## Gallus gallus Cell division protein kinase 7 (CDK7)

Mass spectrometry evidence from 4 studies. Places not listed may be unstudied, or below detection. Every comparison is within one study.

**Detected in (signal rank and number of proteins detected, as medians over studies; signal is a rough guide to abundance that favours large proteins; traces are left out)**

• DT40 cells — no. 3000 of 6100 (1 study)
• chondrogenic micromass culture — no. 3000 of 5900 (1 study)
• midbrain — no. 3400 of 5800 (1 study)
• brain — no. 4300 of 6300 (1 study)